# Subcellular compartment map of proteins in mock-infected human MRC-5 fibroblasts at 72 hours (1 to 264 of 1059)

MRC-5 human fetal lung fibroblasts were mock-infected as the uninfected comparison for cytomegalovirus-infected cells, and were harvested three days later. The cells were separated into subcellular fractions. Proteins were assigned to compartments by classifying their profiles across the fractions.

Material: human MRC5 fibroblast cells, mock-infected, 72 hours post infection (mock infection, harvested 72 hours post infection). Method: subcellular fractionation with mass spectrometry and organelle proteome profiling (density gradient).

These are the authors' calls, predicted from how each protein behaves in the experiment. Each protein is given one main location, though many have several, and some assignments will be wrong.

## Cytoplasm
AARS1 (Alanine--tRNA ligase, cytoplasmic); ABCF2 (ATP-binding cassette sub-family F member 2); ABR (Active breakpoint cluster region-related protein): annotated in UniProt as cell projection and dendritic spine; ACLY (ATP-citrate synthase); ACO1 (Cytoplasmic aconitate hydratase); ACTC1 (Actin, alpha cardiac muscle 1); ACTG1 (Actin, cytoplasmic 2); ACTN1 (Alpha-actinin-1); ACTN4 (Alpha-actinin-4); ACTR1A (Alpha-centractin); ACTR2 (Actin-related protein 2).
ACTR3 (Actin-related protein 3); ADH5 (Alcohol dehydrogenase class-3); ADSS2 (Adenylosuccinate synthetase isozyme 2); AHCY (Adenosylhomocysteinase); AHCYL1 (S-adenosylhomocysteine hydrolase-like protein 1); AHNAK (Neuroblast differentiation-associated protein AHNAK): annotated in UniProt as nucleus; AIDA (Axin interactor, dorsalization-associated protein); AK1 (Adenylate kinase isoenzyme 1); AKAP12 (A-kinase anchor protein 12); AKR1B1 (Aldo-keto reductase family 1 member B1); AKR1C2 (Aldo-keto reductase family 1 member C2).
ALDOA (Fructose-bisphosphate aldolase A); ANKRD13A (Ankyrin repeat domain-containing protein 13A): annotated in UniProt as cell membrane and late endosome; ANXA1 (Annexin A1); ANXA11 (Annexin A11); ANXA2 (Annexin A2): annotated in UniProt as secreted and extracellular space; ANXA4 (Annexin A4): annotated in UniProt as zymogen granule membrane; ANXA5 (Annexin A5); ANXA6 (Annexin A6); AP1M1 (AP-1 complex subunit mu-1); AP3D1 (AP-3 complex subunit delta-1); APEH (Acylamino-acid-releasing enzyme).
APOL2 (Apolipoprotein L2); APPL2 (DCC-interacting protein 13-beta); APRT (Adenine phosphoribosyltransferase); ARCN1 (Coatomer subunit delta); ARF1 (ADP-ribosylation factor 1): annotated in UniProt as Golgi and synapse; ARF4 (ADP-ribosylation factor 4): annotated in UniProt as Golgi and membrane; ARF5 (ADP-ribosylation factor 5); ARHGAP1 (Rho GTPase-activating protein 1); ARHGAP17 (Rho GTPase-activating protein 17); ARHGDIA (Rho GDP-dissociation inhibitor 1); ARL1 (ADP-ribosylation factor-like protein 1): annotated in UniProt as Golgi and membrane.
ARPC1A (Actin-related protein 2/3 complex subunit 1A); ARPC1B (Actin-related protein 2/3 complex subunit 1B); ARPC2 (Actin-related protein 2/3 complex subunit 2); ARPC3 (Actin-related protein 2/3 complex subunit 3); ARPC4 (Actin-related protein 2/3 complex subunit 4); ARPC5L (Actin-related protein 2/3 complex subunit 5-like protein); ARVCF (Splicing regulator ARVCF); ASNS (Asparagine synthetase [glutamine-hydrolyzing]); ATIC (Bifunctional purine biosynthesis protein ATIC); ATP6V1A (V-type proton ATPase catalytic subunit A); ATP6V1D (V-type proton ATPase subunit D).
ATP6V1E1 (V-type proton ATPase subunit E 1); ATP6V1H (V-type proton ATPase subunit H); BCAT1 (Branched-chain-amino-acid aminotransferase, cytosolic); BRK1 (Protein BRICK1); BROX (BRO1 domain-containing protein BROX): annotated in UniProt as nucleus; BTF3 (Transcription factor BTF3); BZW1 (eIF5-mimic protein 2); CAB39 (Calcium-binding protein 39); CALD1 (Caldesmon); CAMK2D (Calcium/calmodulin-dependent protein kinase type II subunit delta): annotated in UniProt as cell membrane and sarcolemma; CAND1 (Cullin-associated NEDD8-dissociated protein 1).
CAP1 (Adenylyl cyclase-associated protein 1): annotated in UniProt as cell membrane; CAP2 (Adenylyl cyclase-associated protein 2): annotated in UniProt as cell membrane; CAPG (Macrophage-capping protein); CAPN1 (Calpain-1 catalytic subunit); CAPN2 (Calpain-2 catalytic subunit); CAPNS1 (Calpain small subunit 1); CAPZA1 (F-actin-capping protein subunit alpha-1); CAPZA2 (F-actin-capping protein subunit alpha-2); CAPZB (F-actin-capping protein subunit beta); CARHSP1 (Calcium-regulated heat-stable protein 1); CARS1 (Cysteine--tRNA ligase, cytoplasmic).
CCT2 (T-complex protein 1 subunit beta); CCT3 (T-complex protein 1 subunit gamma); CCT4 (T-complex protein 1 subunit delta); CCT5 (T-complex protein 1 subunit epsilon); CCT6A (T-complex protein 1 subunit zeta); CCT7 (T-complex protein 1 subunit eta); CCT8 (T-complex protein 1 subunit theta); CD109 (CD109 antigen): annotated in UniProt as cell membrane; CD248 (Endosialin): annotated in UniProt as membrane; CD99 (CD99 antigen): annotated in UniProt as membrane; CD99L2 (CD99 antigen-like protein 2): annotated in UniProt as cell membrane and cell junction.
CDC37 (Hsp90 co-chaperone Cdc37); CDCP1 (CUB domain-containing protein 1): annotated in UniProt as cell membrane and secreted; CDV3 (Protein CDV3 homolog); CFL1 (Cofilin-1); CFL2 (Cofilin-2); CHMP2A (Charged multivesicular body protein 2a): annotated in UniProt as late endosome membrane and nucleus; CHMP4A (Charged multivesicular body protein 4a); CLIC1 (Chloride intracellular channel protein 1); CLIC4 (Chloride intracellular channel protein 4); CLIP1 (CAP-Gly domain-containing linker protein 1); CMPK1 (UMP-CMP kinase).
CNDP2 (Cytosolic non-specific dipeptidase); CNN1 (Calponin-1); CNN2 (Calponin-2); CNN3 (Calponin-3); CNP (2',3'-cyclic-nucleotide 3'-phosphodiesterase): annotated in UniProt as membrane and melanosome; COPA (Coatomer subunit alpha); COPB1 (Coatomer subunit beta); COPB2 (Coatomer subunit beta'); COPG1 (Coatomer subunit gamma-1); COPS2 (COP9 signalosome complex subunit 2); COPS4 (COP9 signalosome complex subunit 4).
COPS5 (COP9 signalosome complex subunit 5); COPZ1 (Coatomer subunit zeta-1); CORO1B (Coronin-1B); COTL1 (Coactosin-like protein); CPNE3 (Copine-3); CRIP2 (Cysteine-rich protein 2); CRK (Adapter molecule crk); CROCC (Rootletin); CSNK2B (Casein kinase II subunit beta): annotated in UniProt as nucleus; CSRP1 (Cysteine and glycine-rich protein 1): annotated in UniProt as nucleus; CSRP2 (Cysteine and glycine-rich protein 2): annotated in UniProt as nucleus.
CSTB (Cystatin-B); CTTN (Src substrate cortactin); CUL5 (Cullin-5): annotated in UniProt as nucleus; CYFIP1 (Cytoplasmic FMR1-interacting protein 1); CYRIB (CYFIP-related Rac1 interactor B): annotated in UniProt as membrane and mitochondrion; DBI (Acyl-CoA-binding protein): annotated in UniProt as endoplasmic reticulum and Golgi; DBN1 (Drebrin); DCTN1 (Dynactin subunit 1); DCTN2 (Dynactin subunit 2); DCTN4 (Dynactin subunit 4); DDAH1 (N(G),N(G)-dimethylarginine dimethylaminohydrolase 1).
DDAH2 (Putative hydrolase DDAH2); DDB1 (DNA damage-binding protein 1); DLGAP4 (Disks large-associated protein 4): annotated in UniProt as membrane; DNAJA2 (DnaJ homolog subfamily A member 2): annotated in UniProt as membrane; DNASE1L1 (Deoxyribonuclease-1-like 1): annotated in UniProt as endoplasmic reticulum; DNM2 (Dynamin-2); DOCK7 (Dedicator of cytokinesis protein 7): annotated in UniProt as cell projection and axon; DPP3 (Dipeptidyl peptidase 3); DPYSL2 (Dihydropyrimidinase-related protein 2); DPYSL3 (Dihydropyrimidinase-related protein 3); DSTN (Destrin).
DYNC1H1 (Cytoplasmic dynein 1 heavy chain 1); DYNC1I2 (Cytoplasmic dynein 1 intermediate chain 2); DYNC1LI2 (Cytoplasmic dynein 1 light intermediate chain 2); DYNLRB1 (Dynein light chain roadblock-type 1); EDF1 (Endothelial differentiation-related factor 1); EEA1 (Early endosome antigen 1); EEF1A1 (Elongation factor 1-alpha 1); EEF1D (Elongation factor 1-delta): annotated in UniProt as nucleus; EEF1G (Elongation factor 1-gamma); EEF2 (Elongation factor 2); EFHD2 (EF-hand domain-containing protein D2): annotated in UniProt as membrane raft.
EHD1 (EH domain-containing protein 1): annotated in UniProt as recycling endosome membrane and early endosome membrane; EHD4 (EH domain-containing protein 4): annotated in UniProt as early endosome membrane and recycling endosome membrane; EIF1AX (Eukaryotic translation initiation factor 1A, X-chromosomal); EIF3A (Eukaryotic translation initiation factor 3 subunit A); EIF3B (Eukaryotic translation initiation factor 3 subunit B); EIF3C (Eukaryotic translation initiation factor 3 subunit C); EIF3E (Eukaryotic translation initiation factor 3 subunit E); EIF3I (Eukaryotic translation initiation factor 3 subunit I); EIF3K (Eukaryotic translation initiation factor 3 subunit K); EIF3L (Eukaryotic translation initiation factor 3 subunit L); EIF3M (Eukaryotic translation initiation factor 3 subunit M).
EIF4A1 (Eukaryotic initiation factor 4A-I); EIF4E (Eukaryotic translation initiation factor 4E); EIF4G1 (Eukaryotic translation initiation factor 4 gamma 1); EIF4G2 (Eukaryotic translation initiation factor 4 gamma 2); EIF5A (Eukaryotic translation initiation factor 5A-1); EIF5B (Eukaryotic translation initiation factor 5B); EIF6 (Eukaryotic translation initiation factor 6); ELOB (Elongin-B): annotated in UniProt as nucleus; ELOC (Elongin-C): annotated in UniProt as nucleus; EMD (Emerin): annotated in UniProt as nucleus; ENDOD1 (Endonuclease domain-containing 1 protein): annotated in UniProt as secreted.
ENO1 (Alpha-enolase); EPHB4 (Ephrin type-B receptor 4): annotated in UniProt as cell membrane; EPRS1 (Bifunctional glutamate/proline--tRNA ligase); ESD (S-formylglutathione hydrolase); ETF1 (Eukaryotic peptide chain release factor subunit 1); EXOC8 (Exocyst complex component 8); EZR (Ezrin); FABP5 (Fatty acid-binding protein 5); FAH (Fumarylacetoacetase); FAM114A1 (Protein NOXP20); FASN (Fatty acid synthase).
FBLIM1 (Filamin-binding LIM protein 1); FDPS (Farnesyl pyrophosphate synthase); FERMT2 (Fermitin family homolog 2); FGFR1 (Fibroblast growth factor receptor 1); FHL1 (Four and a half LIM domains protein 1); FHL2 (Four and a half LIM domains protein 2); FKBP1A (Peptidyl-prolyl cis-trans isomerase FKBP1A); FKBP4 (Peptidyl-prolyl cis-trans isomerase FKBP4); FLNC (Filamin-C); FRMD6 (FERM domain-containing protein 6); FSCN1 (Fascin).
FYCO1 (FYVE and coiled-coil domain-containing protein 1); G6PD (Glucose-6-phosphate 1-dehydrogenase); GAPDH (Glyceraldehyde-3-phosphate dehydrogenase); GART (Trifunctional purine biosynthetic protein adenosine-3); GBE1 (1,4-alpha-glucan-branching enzyme); GBP1 (Guanylate-binding protein 1); GDI1 (Rab GDP dissociation inhibitor alpha); GDI2 (Rab GDP dissociation inhibitor beta); GET3 (ATPase GET3); GFPT1 (Glutamine--fructose-6-phosphate aminotransferase [isomerizing] 1); GIPC1 (PDZ domain-containing protein GIPC1).
GLO1 (Lactoylglutathione lyase); GNG2 (Guanine nucleotide-binding protein G(I)/G(S)/G(O) subunit gamma-2): annotated in UniProt as cell membrane; GOT1 (Aspartate aminotransferase, cytoplasmic); GPI (Glucose-6-phosphate isomerase); GPS1 (COP9 signalosome complex subunit 1); GPX4 (Phospholipid hydroperoxide glutathione peroxidase GPX4); GRB2 (Growth factor receptor-bound protein 2); GSN (Gelsolin); GSPT1 (Eukaryotic peptide chain release factor GTP-binding subunit ERF3A); GSS (Glutathione synthetase); GSTM3 (Glutathione S-transferase Mu 3).
GSTO1 (Glutathione S-transferase omega-1); GYG1 (Glycogenin-1); GYS1 (Glycogen [starch] synthase, muscle); HARS1 (Histidine--tRNA ligase, cytoplasmic); HERC4 (Probable E3 ubiquitin-protein ligase HERC4); HGS (Hepatocyte growth factor-regulated tyrosine kinase substrate); HINT1 (Adenosine 5'-monophosphoramidase HINT1); HOOK3 (Protein Hook homolog 3); HSP90AA1 (Heat shock protein HSP 90-alpha); HSP90AB1 (Heat shock protein HSP 90-beta); HSPA1A (Heat shock 70 kDa protein 1A).
HSPA4 (Heat shock 70 kDa protein 4); HSPB1 (Heat shock protein beta-1); HSPH1 (Heat shock protein 105 kDa); IARS1 (Isoleucine--tRNA ligase, cytoplasmic); IDH1 (Isocitrate dehydrogenase [NADP] cytoplasmic); IGF2BP3 (Insulin-like growth factor 2 mRNA-binding protein 3); IMPDH2 (Inosine-5'-monophosphate dehydrogenase 2); INF2 (Inverted formin-2); IPO7 (Importin-7); IPO9 (Importin-9); IQGAP1 (Ras GTPase-activating-like protein IQGAP1).
ITPA (Inosine triphosphate pyrophosphatase); KCTD10 (BTB/POZ domain-containing adapter for CUL3-mediated RhoA degradation protein 3): annotated in UniProt as nucleus; KCTD12 (BTB/POZ domain-containing protein KCTD12): annotated in UniProt as presynaptic cell membrane and postsynaptic cell membrane; KIF5B (Kinesin-1 heavy chain); KLC1 (Kinesin light chain 1); KPNA3 (Importin subunit alpha-4); KPNB1 (Importin subunit beta-1); KRAS (GTPase KRas); LAMTOR5 (Ragulator complex protein LAMTOR5); LDHA (L-lactate dehydrogenase A chain); LDHB (L-lactate dehydrogenase B chain).
LPP (Lipoma-preferred partner); LRRC15 (Leucine-rich repeat-containing protein 15): annotated in UniProt as cell membrane; MAGED2 (Melanoma-associated antigen D2); MAP1A (Microtubule-associated protein 1A); MAP2K1 (Dual specificity mitogen-activated protein kinase kinase 1); MAP2K2 (Dual specificity mitogen-activated protein kinase kinase 2); MAPK1 (Mitogen-activated protein kinase 1); MAPK3 (Mitogen-activated protein kinase 3); MAPRE1 (Microtubule-associated protein RP/EB family member 1); MARK3 (MAP/microtubule affinity-regulating kinase 3); MAT2A (S-adenosylmethionine synthase isoform type-2).

The mitochondrial class covers matrix enzymes (DBT, GPT2), ATP synthase, mitochondrial ribosomal proteins and the mitochondrial DNA-packaging factor TFAM.